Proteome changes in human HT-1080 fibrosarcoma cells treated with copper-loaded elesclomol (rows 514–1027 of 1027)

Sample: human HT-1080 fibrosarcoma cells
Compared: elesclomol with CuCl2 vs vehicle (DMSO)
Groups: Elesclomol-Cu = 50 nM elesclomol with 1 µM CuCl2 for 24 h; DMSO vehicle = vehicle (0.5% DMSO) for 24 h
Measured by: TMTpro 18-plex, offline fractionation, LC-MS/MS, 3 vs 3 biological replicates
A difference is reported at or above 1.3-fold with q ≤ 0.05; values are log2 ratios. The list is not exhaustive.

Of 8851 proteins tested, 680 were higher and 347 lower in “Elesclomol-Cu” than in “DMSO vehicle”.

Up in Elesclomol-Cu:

| gene | protein id | log2 fold change |
| --- | --- | --- |
| CERK | Q8TCT0 | +0.8 |
| LATS2 | Q9NRM7 | +0.8 |
| PLCXD1 | Q9NUJ7 | +0.8 |
| UHMK1 | Q8TAS1 | +0.8 |
| NXT2 | Q9NPJ8 | +0.8 |
| PHF13 | Q86YI8 | +0.8 |
| NDUFB11 | Q9NX14 | +0.8 |
| CNTN4 | Q8IWV2 | +0.8 |
| SPR | P35270 | +0.8 |
| TXNL4B | Q9NX01 | +0.8 |
| POLL | Q9UGP5 | +0.8 |
| STC1 | P52823 | +0.8 |
| IL6R | P08887 | +0.8 |
| SYT11 | Q9BT88 | +0.8 |
| WBP1L | Q9NX94 | +0.8 |
| SERPINE1 | P05121 | +0.8 |
| GOSR2 | I3NI02 | +0.8 |
| FAM32A | Q9Y421 | +0.8 |
| DTL | Q9NZJ0 | +0.8 |
| ASB3 | Q9Y575 | +0.8 |
| BAHD1 | Q8TBE0 | +0.8 |
| CCDC77 | Q9BR77 | +0.7 |
| ANKS1A | A0A3B3ISP1 | +0.7 |
| CHIC2 | Q9UKJ5 | +0.7 |
| ZMAT5 | Q9UDW3 | +0.7 |
| NAA50 | Q9GZZ1 | +0.7 |
| ZNF707 | Q96C28 | +0.7 |
| WBP2 | Q969T9 | +0.7 |
| TRIM44 | Q96DX7 | +0.7 |
| HSP90AB4P | Q58FF6 | +0.7 |
| TIMP1 | P01033 | +0.7 |
| FZR1 | Q9UM11 | +0.7 |
| MKRN1 | Q9UHC7 | +0.7 |
| ARC | Q7LC44 | +0.7 |
| STMN3 | A0A0J9YW36 | +0.7 |
| SERPINB2 | P05120 | +0.7 |
| NKIRAS1 | G5E9P3 | +0.7 |
| ZFAND6 | Q6FIF0 | +0.7 |
| RDH10 | Q8IZV5 | +0.7 |
| TFPT | P0C1Z6 | +0.7 |
| CA2 | P00918 | +0.7 |
| ARID5B | Q14865 | +0.7 |
| SIVA1 | O15304 | +0.7 |
| THBS1 | P07996 | +0.7 |
| LRR1 | Q96L50 | +0.7 |
| PXDC1 | Q5TGL8 | +0.7 |
| BCOR | Q6W2J9 | +0.7 |
| ZBTB6 | Q15916 | +0.7 |
| ASB6 | Q9NWX5 | +0.7 |
| BCL2A1 | Q16548 | +0.7 |
| ZNF35 | P13682 | +0.7 |
| TMEM41B | Q5BJD5 | +0.7 |
| RCAN1 | P53805 | +0.7 |
| ZNF275 | Q9NSD4 | +0.7 |
| THBS3 | P49746 | +0.7 |
| ZNF850 | A8MQ14 | +0.7 |
| PCLO | Q9Y6V0 | +0.7 |
| MARCHF6 | O60337 | +0.7 |
| SARAF | H0YBH7 | +0.7 |
| LAMB2 | P55268 | +0.7 |
| MT1A | P04731 | +0.7 |
| NCKAP5L | Q9HCH0 | +0.7 |
| EID2 | Q8N6I1 | +0.7 |
| KCTD5 | Q9NXV2 | +0.7 |
| EFEMP2 | O95967 | +0.7 |
| KLHL25 | Q9H0H3 | +0.7 |
| CENATAC | Q86UT8 | +0.7 |
| SSX1 | Q16384 | +0.7 |
| SLC7A6OS | Q96CW6 | +0.7 |
| VGF | O15240 | +0.7 |
| FAM72C | H0Y354 | +0.7 |
| SMTN | P53814 | +0.7 |
| TSC22D3 | Q99576 | +0.7 |
| ZSWIM6 | Q9HCJ5 | +0.7 |
| ENO3 | P13929 | +0.7 |
| AP1S1 | P61966 | +0.7 |
| AKR1C3 | A0A0A0MSS8 | +0.7 |
| HSP90AB1 | P08238 | +0.7 |
| TNIP2 | Q8NFZ5 | +0.6 |
| STYXL1 | Q9Y6J8 | +0.6 |
| AP1S2 | P56377 | +0.6 |
| ABHD5 | Q8WTS1 | +0.6 |
| RIMKLB | Q9ULI2 | +0.6 |
| AMOTL1 | Q8IY63 | +0.6 |
| FEM1A | Q9BSK4 | +0.6 |
| MBLAC1 | A4D2B0 | +0.6 |
| ZFAND3 | Q9H8U3 | +0.6 |
| NME3 | Q13232 | +0.6 |
| STX1A | A0A0C4DFZ1 | +0.6 |
| THBS2 | A0A3B3ITK0 | +0.6 |
| FRS2 | Q8WU20 | +0.6 |
| ZNF12 | P17014 | +0.6 |
| HRH1 | P35367 | +0.6 |
| KDM2A | Q9Y2K7 | +0.6 |
| LGALS8 | O00214 | +0.6 |
| R3HCC1L | Q7Z5L2 | +0.6 |
| EFEMP1 | Q12805 | +0.6 |
| RUFY3 | Q7L099 | +0.6 |
| SSX3 | Q99909 | +0.6 |
| LACC1 | Q8IV20 | +0.6 |
| ZBTB2 | Q8N680 | +0.6 |
| APOL2 | Q9BQE5 | +0.6 |
| LRP12 | Q9Y561 | +0.6 |
| FUCA1 | P04066 | +0.6 |
| LAPTM4A | Q15012 | +0.6 |
| SERINC1 | Q9NRX5 | +0.6 |
| MED10 | Q9BTT4 | +0.6 |
| TK2 | O00142 | +0.6 |
| UBE2A | A0A8Q3SIL6 | +0.6 |
| ARF4 | P18085 | +0.6 |
| ZNF551 | Q7Z340 | +0.6 |
| ADIPOR1 | Q96A54 | +0.6 |
| RBM48 | Q5RL73 | +0.6 |
| RTL8C | A6ZKI3 | +0.6 |
| TRPC4AP | Q8TEL6 | +0.6 |
| GNPTG | H0YEA7 | +0.6 |
| DONSON | Q9NYP3 | +0.6 |
| IFRD1 | O00458 | +0.6 |
| GCNT2 | Q8N0V5 | +0.6 |
| MT1F | P04733 | +0.6 |
| MAD2L1BP | Q15013 | +0.6 |
| CTNNA1 | P35221 | +0.6 |
| SIRT3 | E9PN58 | +0.6 |
| VEGFC | P49767 | +0.6 |
| UBE2D3 | P61077 | +0.6 |
| KIF1B | A0A8Q3WLB2 | +0.6 |
| PHLDB3 | Q6NSJ2 | +0.6 |
| FLNC | Q14315 | +0.6 |
| PPM1D | O15297 | +0.6 |
| DLGAP4 | Q9Y2H0 | +0.6 |
| CTNNA2 | P26232 | +0.6 |
| GZF1 | Q9H116 | +0.6 |
| RNF19B | Q6ZMZ0 | +0.6 |
| TNFAIP1 | Q13829 | +0.6 |
| GABRA3 | P34903 | +0.6 |
| CD83 | Q01151 | +0.6 |
| RHOB | P62745 | +0.6 |
| PACRGL | Q8N7B6 | +0.6 |
| TNFRSF1A | F5H6V7 | +0.6 |
| ELL2 | O00472 | +0.6 |
| ZNF395 | Q9H8N7 | +0.6 |
| RNF115 | Q9Y4L5 | +0.6 |
| CEBPG | P53567 | +0.6 |
| TIMP2 | P16035 | +0.6 |
| ELL | P55199 | +0.6 |
| LMTK2 | Q8IWU2 | +0.6 |
| PIMREG | Q9BSJ6 | +0.6 |
| MTIF3 | Q9H2K0 | +0.6 |
| ZNF230 | Q9UIE0 | +0.6 |
| AKAP9 | A0A7P0TBH8 | +0.6 |
| DCAF5 | Q96JK2 | +0.6 |
| ZNF304 | E7EQD3 | +0.6 |
| EIF1 | K7EM18 | +0.6 |
| RNF144A | P50876 | +0.6 |
| LAMA1 | P25391 | +0.6 |
| KPNA2 | P52292 | +0.6 |
| FBXO34 | Q9NWN3 | +0.6 |
| HBEGF | Q99075 | +0.6 |
| IPMK | Q8NFU5 | +0.6 |
| BUB1 | O43683 | +0.6 |
| LBH | B5MCP4 | +0.6 |
| CHMP2B | Q9UQN3 | +0.6 |
| ZNF24 | P17028 | +0.5 |
| PHLDA2 | Q53GA4 | +0.5 |
| LTBP1 | Q14766 | +0.5 |
| TWSG1 | Q9GZX9 | +0.5 |
| TMUB2 | Q71RG4 | +0.5 |
| LYSMD3 | Q7Z3D4 | +0.5 |
| GCLC | P48506 | +0.5 |
| CCNDBP1 | O95273 | +0.5 |
| PGM2L1 | Q6PCE3 | +0.5 |
| C1orf198 | Q9H425 | +0.5 |
| ALKBH7 | Q9BT30 | +0.5 |
| ECD | O95905 | +0.5 |
| AP5Z1 | O43299 | +0.5 |
| CNST | Q6PJW8 | +0.5 |
| ZNF408 | Q9H9D4 | +0.5 |
| ETAA1 | Q9NY74 | +0.5 |
| NAB2 | Q15742 | +0.5 |
| RHPN2 | Q8IUC4 | +0.5 |
| HMBOX1 | Q6NT76 | +0.5 |
| ETV3 | P41162 | +0.5 |
| ATG4D | Q86TL0 | +0.5 |
| PHRF1 | Q9P1Y6 | +0.5 |
| PCSK5 | A0A669KA35 | +0.5 |
| SPATA2 | Q9UM82 | +0.5 |
| PLEKHO2 | Q8TD55 | +0.5 |
| HIPK1 | Q86Z02 | +0.5 |
| CLIC2 | O15247 | +0.5 |
| GPATCH3 | Q96I76 | +0.5 |
| RNF146 | Q9NTX7 | +0.5 |
| PDLIM5 | Q96HC4 | +0.5 |
| SHB | Q15464 | +0.5 |
| CRY1 | Q16526 | +0.5 |
| ZNF274 | Q96GC6 | +0.5 |
| AFF4 | Q9UHB7 | +0.5 |
| SLAMF7 | Q9NQ25 | +0.5 |
| BPGM | P07738 | +0.5 |
| ASXL1 | Q8IXJ9 | +0.5 |
| ATP6V1H | G3V126 | +0.5 |
| CHCHD2 | Q9Y6H1 | +0.5 |
| ATP7A | A0A8I5KWA8 | +0.5 |
| PALLD | Q8WX93 | +0.5 |
| PRELID1 | Q9Y255 | +0.5 |
| JAK1 | P23458 | +0.5 |
| DESI1 | Q6ICB0 | +0.5 |
| PTGS2 | P35354 | +0.5 |
| CWC25 | Q9NXE8 | +0.5 |
| ZNF513 | Q8N8E2 | +0.5 |
| RLIM | Q9NVW2 | +0.5 |
| FAM13A | O94988 | +0.5 |
| TK1 | P04183 | +0.5 |
| STX3 | Q13277 | +0.5 |
| UBE2D1 | P51668 | +0.5 |
| NBPF1 | Q3BBV0 | +0.5 |
| OTUD5 | Q96G74 | +0.5 |
| G2E3 | G3V483 | +0.5 |
| SERPINB1 | P30740 | +0.5 |
| SNX11 | Q9Y5W9 | +0.5 |
| KDM5B | Q9UGL1 | +0.5 |
| METRNL | Q641Q3 | +0.5 |
| OTUD3 | Q5T2D3 | +0.5 |
| EIF1B | O60739 | +0.5 |
| APOL6 | Q9BWW8 | +0.5 |
| ST13 | P50502 | +0.5 |
| ZDBF2 | Q9HCK1 | +0.5 |
| SAR1B | Q9Y6B6 | +0.5 |
| ZC3H12C | Q9C0D7 | +0.5 |
| ZNF121 | P58317 | +0.5 |
| UBE2H | P62256 | +0.5 |
| TBC1D10A | Q9BXI6 | +0.5 |
| ADAM19 | Q9H013 | +0.5 |
| YOD1 | Q5VVQ6 | +0.5 |
| SLAIN2 | Q9P270 | +0.5 |
| CENPE | Q02224 | +0.5 |
| SIRT7 | Q9NRC8 | +0.5 |
| PTS | Q03393 | +0.5 |
| MAP3K2 | Q9Y2U5 | +0.5 |
| TDG | Q13569 | +0.5 |
| HSPA4L | O95757 | +0.5 |
| TSC22D2 | O75157 | +0.5 |
| MED6 | A0A087WYL7 | +0.5 |
| PIPSL | A2A3N6 | +0.5 |
| BLOC1S2 | Q6QNY1 | +0.5 |
| UPF3A | Q9H1J1 | +0.5 |
| SHQ1 | Q6PI26 | +0.5 |
| MARK3 | P27448 | +0.5 |
| TNFAIP2 | Q03169 | +0.5 |
| PRKG1 | Q13976 | +0.5 |
| ZSCAN5A | Q9BUG6 | +0.5 |
| ZKSCAN3 | Q9BRR0 | +0.5 |
| DNER | Q8NFT8 | +0.5 |
| RBM18 | Q96H35 | +0.5 |
| GREB1 | Q4ZG55 | +0.5 |
| DLC1 | Q96QB1 | +0.5 |
| DGKD | Q16760 | +0.5 |
| UBN2 | Q6ZU65 | +0.5 |
| E5RI56 | E5RI56 | +0.5 |
| RBM38 | Q9H0Z9 | +0.5 |
| ABHD17B | Q5VST6 | +0.5 |
| ZCCHC2 | Q9C0B9 | +0.5 |
| SQLE | Q14534 | +0.5 |
| GRB2 | P62993 | +0.5 |
| SKI | P12755 | +0.5 |
| SGCB | Q16585 | +0.5 |
| ZNF106 | H3BSS6 | +0.5 |
| NOTCH2 | Q04721 | +0.5 |
| EIF5 | P55010 | +0.5 |
| MORF4L1 | B3KTM8 | +0.5 |
| ARHGAP10 | A1A4S6 | +0.5 |
| TMEM59 | Q9BXS4 | +0.5 |
| ILRUN | Q9H6K1 | +0.5 |
| ASXL2 | Q76L83 | +0.5 |
| ZNF587 | Q96SQ5 | +0.5 |
| CDCA2 | Q69YH5 | +0.5 |
| MTSS2 | Q765P7 | +0.5 |
| SPAG9 | O60271 | +0.5 |
| ATP6V1G1 | O75348 | +0.5 |
| ID1 | P41134 | +0.5 |
| E2F6 | O75461 | +0.5 |
| UBE2W | X6REH9 | +0.5 |
| UBE2G1 | P62253 | +0.5 |
| LTBP4 | Q8N2S1 | +0.5 |
| YWHAG | P61981 | +0.5 |
| NAV3 | Q8IVL0 | +0.5 |
| LDOC1 | O95751 | +0.4 |
| AKIRIN2 | Q53H80 | +0.4 |
| ZNF441 | Q8N8Z8 | +0.4 |
| TBKBP1 | A7MCY6 | +0.4 |
| FOXN3 | O00409 | +0.4 |
| CAMKMT | Q7Z624 | +0.4 |
| WWC2 | Q6AWC2 | +0.4 |
| GPRASP2 | Q96D09 | +0.4 |
| EPB41L5 | Q9HCM4 | +0.4 |
| SLC25A29 | Q8N8R3 | +0.4 |
| B4GALNT1 | Q00973 | +0.4 |
| SBDS | Q9Y3A5 | +0.4 |
| SH3BP5L | Q7L8J4 | +0.4 |
| ATP6V1D | Q9Y5K8 | +0.4 |
| MAP2K3 | P46734 | +0.4 |
| MAP2K1 | A0A8I5KYB4 | +0.4 |
| PSMD2 | Q13200 | +0.4 |
| ABTB2 | Q8N961 | +0.4 |
| MTPN | P58546 | +0.4 |
| C7orf25 | Q9BPX7 | +0.4 |
| TPRG1L | Q5T0D9 | +0.4 |
| MFSD11 | O43934 | +0.4 |
| CSNK1D | H7BYT1 | +0.4 |
| CPE | P16870 | +0.4 |
| RNF185 | Q96GF1 | +0.4 |
| MYNN | Q9NPC7 | +0.4 |
| ZNF200 | P98182 | +0.4 |
| IREB2 | P48200 | +0.4 |
| AURKA | O14965 | +0.4 |
| C1orf43 | Q9BWL3 | +0.4 |
| BBS7 | Q8IWZ6 | +0.4 |
| OS9 | A0A8V8TQI0 | +0.4 |
| SPHK1 | Q9NYA1 | +0.4 |
| SC5D | O75845 | +0.4 |
| YKT6 | O15498 | +0.4 |
| POMP | Q9Y244 | +0.4 |
| FBXW11 | E5RGC1 | +0.4 |
| SEC22B | O75396 | +0.4 |
| C1orf122 | Q6ZSJ8 | +0.4 |
| KLHL20 | Q9Y2M5 | +0.4 |
| FBXO30 | Q8TB52 | +0.4 |
| ZBTB3 | Q9H5J0 | +0.4 |
| CLN8 | Q9UBY8 | +0.4 |
| AHSA1 | O95433 | +0.4 |
| OTUD7B | Q6GQQ9 | +0.4 |
| LPXN | O60711 | +0.4 |
| SLC25A25 | A0A804HLB0 | +0.4 |
| ZBTB10 | Q96DT7 | +0.4 |
| MRTFA | A0A499FIJ6 | +0.4 |
| IRS2 | Q9Y4H2 | +0.4 |
| RCHY1 | Q96PM5 | +0.4 |
| SLC4A1AP | Q9BWU0 | +0.4 |
| ZCCHC14 | A0A590UJW6 | +0.4 |
| NUS1 | Q96E22 | +0.4 |
| GLRX2 | Q9NS18 | +0.4 |
| TAGLN | Q01995 | +0.4 |
| KIAA1217 | Q5T5P2 | +0.4 |
| GPN1 | Q9HCN4 | +0.4 |
| TEAD3 | A0A1X7SBS4 | +0.4 |
| RHOBTB3 | O94955 | +0.4 |
| METTL6 | Q8TCB7 | +0.4 |
| FAM199X | Q6PEV8 | +0.4 |
| AP3S2 | H0YLI7 | +0.4 |
| GPANK1 | A0A0G2JHL1 | +0.4 |
| MAP3K3 | Q99759 | +0.4 |
| PSMC4 | P43686 | +0.4 |
| NATD1 | Q8N6N6 | +0.4 |
| ANKRD13C | Q8N6S4 | +0.4 |
| NXF1 | Q9UBU9 | +0.4 |
| AFF1 | P51825 | +0.4 |
| RUSC2 | Q8N2Y8 | +0.4 |
| WDR26 | A0A499FIZ0 | +0.4 |
| RRM2 | P31350 | +0.4 |
| RAB7A | P51149 | +0.4 |
| FAM83G | A6ND36 | +0.4 |
| SRRD | Q9UH36 | +0.4 |
| EHD3 | Q9NZN3 | +0.4 |
| ZBTB11 | O95625 | +0.4 |
| CEP20 | Q96NB1 | +0.4 |
| MED26 | O95402 | +0.4 |
| ZHX2 | Q9Y6X8 | +0.4 |
| NKX3-1 | Q99801 | +0.4 |
| E9PRC5 | E9PRC5 | +0.4 |
| STARD4 | Q96DR4 | +0.4 |
| NBR1 | Q14596 | +0.4 |
| ERN1 | O75460 | +0.4 |
| PRR11 | Q96HE9 | +0.4 |
| MGMT | B4DEE8 | +0.4 |
| CMIP | Q8IY22 | +0.4 |
| NEK7 | Q8TDX7 | +0.4 |
| PEA15 | Q15121 | +0.4 |
| BFAR | Q9NZS9 | +0.4 |
| FLCN | Q8NFG4 | +0.4 |
| TXNIP | Q9H3M7 | +0.4 |
| CGAS | Q8N884 | +0.4 |
| ZNF622 | Q969S3 | +0.4 |
| UGDH | O60701 | +0.4 |
| CEP15 | Q9HBI5 | +0.4 |
| AIFM2 | Q9BRQ8 | +0.4 |
| DEF8 | Q6ZN54 | +0.4 |
| AP2S1 | M0QYZ2 | +0.4 |
| TBXAS1 | P24557 | +0.4 |
| ZNF277 | Q9NRM2 | +0.4 |
| ZNF8 | P17098 | +0.4 |
| ZRANB2 | O95218 | +0.4 |
| DDX3Y | O15523 | +0.4 |
| MYH15 | Q9Y2K3 | +0.4 |
| ARMCX3 | Q9UH62 | +0.4 |
| CCDC97 | Q96F63 | +0.4 |
| STX6 | O43752 | +0.4 |
| CDC123 | O75794 | +0.4 |
| EVC | P57679 | +0.4 |
| MFAP3 | P55082 | +0.4 |
| BUD23 | O43709 | +0.4 |
| FBXO33 | Q7Z6M2 | +0.4 |
| JOSD2 | Q8TAC2 | +0.4 |
| MTF1 | Q14872 | +0.4 |
| PRDX1 | Q06830 | +0.4 |
| TRMT112 | Q9UI30 | +0.4 |
| LETM2 | H0YCZ8 | +0.4 |
| ZNF263 | D3DUC1 | +0.4 |
| NAA20 | P61599 | +0.4 |
| RNASEL | Q05823 | +0.4 |
| ZFP37 | Q9Y6Q3 | +0.4 |
| ZNF189 | O75820 | +0.4 |
| GPNMB | A0A3B3ISS6 | +0.4 |
| SLC41A1 | Q8IVJ1 | +0.4 |
| CAMSAP2 | Q08AD1 | +0.4 |
| IGBP1 | P78318 | +0.4 |
| GDAP2 | Q9NXN4 | +0.4 |
| GABARAPL2 | P60520 | +0.4 |
| PCNX1 | Q96RV3 | +0.4 |
| DGCR8 | Q8WYQ5 | +0.4 |
| LRRC41 | Q15345 | +0.4 |
| CIR1 | Q86X95 | +0.4 |
| GET4 | Q7L5D6 | +0.4 |
| VPS37A | Q8NEZ2 | +0.4 |
| SCAND1 | P57086 | +0.4 |

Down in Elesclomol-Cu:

| gene | protein id | log2 fold change |
| --- | --- | --- |
| GGT7 | Q9UJ14 | -0.4 |
| MICU3 | Q86XE3 | -0.4 |
| HMGCL | P35914 | -0.4 |
| FADS1 | O60427 | -0.4 |
| COX6C | P09669 | -0.4 |
| TPBG | Q13641 | -0.4 |
| MGME1 | Q9BQP7 | -0.4 |
| DDX50 | Q9BQ39 | -0.4 |
| DCLRE1B | Q9H816 | -0.4 |
| DUS1L | Q6P1R4 | -0.4 |
| TIGD2 | Q4W5G0 | -0.4 |
| MRPS9 | P82933 | -0.4 |
| CPS1 | P31327 | -0.4 |
| RTN4IP1 | Q8WWV3 | -0.4 |
| APLF | Q8IW19 | -0.4 |
| MTHFD2 | P13995 | -0.4 |
| BCAT2 | O15382 | -0.4 |
| COQ3 | Q9NZJ6 | -0.4 |
| MTFR1L | Q9H019 | -0.4 |
| DMAC2 | Q9NW81 | -0.4 |
| FAM167A | Q96KS9 | -0.4 |
| DHTKD1 | Q96HY7 | -0.4 |
| RMI2 | Q96E14 | -0.4 |
| RPL22L1 | H0Y8C2 | -0.4 |
| FBXL12 | Q9NXK8 | -0.4 |
| NFS1 | Q9Y697 | -0.4 |
| LYRM1 | O43325 | -0.4 |
| POLG | P54098 | -0.4 |
| DALRD3 | Q5D0E6 | -0.4 |
| PATZ1 | Q9HBE1 | -0.4 |
| MRPL41 | Q8IXM3 | -0.4 |
| COL6A2 | P12110 | -0.4 |
| DARS2 | Q6PI48 | -0.4 |
| PPOX | P50336 | -0.4 |
| NDUFV3 | P56181 | -0.4 |
| MRPL17 | Q9NRX2 | -0.4 |
| SDF2 | Q99470 | -0.4 |
| COQ6 | Q9Y2Z9 | -0.4 |
| RNASEH2B | A0A2R8Y7R8 | -0.4 |
| GAS6 | Q14393 | -0.4 |
| EDARADD | Q8WWZ3 | -0.4 |
| MRPL32 | Q9BYC8 | -0.4 |
| SLC43A3 | Q8NBI5 | -0.4 |
| UQCRFS1 | P47985 | -0.4 |
| L3MBTL3 | Q96JM7 | -0.4 |
| KDM3B | Q7LBC6 | -0.4 |
| GCDH | Q92947 | -0.4 |
| NDUFC2 | O95298 | -0.4 |
| MRPL14 | Q6P1L8 | -0.4 |
| NDUFB3 | O43676 | -0.4 |
| GPX8 | Q8TED1 | -0.4 |
| SLC35A4 | L0R6Q1 | -0.4 |
| ENG | P17813 | -0.4 |
| GATD3B | A0A0B4J2D5 | -0.4 |
| CDCP1 | Q9H5V8 | -0.4 |
| ARHGEF28 | Q8N1W1 | -0.4 |
| CHID1 | Q9BWS9 | -0.4 |
| TGFBR2 | P37173 | -0.4 |
| MRPL19 | P49406 | -0.4 |
| TRMT5 | Q32P41 | -0.4 |
| CNPY4 | Q8N129 | -0.4 |
| UACA | Q9BZF9 | -0.4 |
| COX7A2 | H0UI06 | -0.4 |
| H1-2 | P16403 | -0.4 |
| SUCLG1 | P53597 | -0.4 |
| COL5A1 | P20908 | -0.4 |
| DAG1 | Q14118 | -0.4 |
| SLC25A33 | Q9BSK2 | -0.4 |
| P3H4 | Q92791 | -0.4 |
| RECQL5 | O94762 | -0.4 |
| CDC42EP2 | O14613 | -0.4 |
| MMTAG2 | Q9BU76 | -0.4 |
| MRPS25 | P82663 | -0.4 |
| DPH1 | Q9BZG8 | -0.4 |
| TENM2 | Q9NT68 | -0.4 |
| GOLM1 | Q8NBJ4 | -0.4 |
| SUCLG2 | Q96I99 | -0.4 |
| ACSF2 | Q96CM8 | -0.4 |
| RAB39B | Q96DA2 | -0.4 |
| MRC2 | Q9UBG0 | -0.4 |
| GOLIM4 | O00461 | -0.4 |
| FANCD2 | Q9BXW9 | -0.4 |
| NUB1 | H3BM74 | -0.4 |
| MRPS10 | P82664 | -0.4 |
| PUS1 | Q9Y606 | -0.4 |
| CDT1 | Q9H211 | -0.4 |
| CBR4 | Q8N4T8 | -0.4 |
| BOLA3 | Q53S33 | -0.4 |
| MTRF1 | O75570 | -0.4 |
| HPSE | Q9Y251 | -0.4 |
| WNK4 | Q96J92 | -0.4 |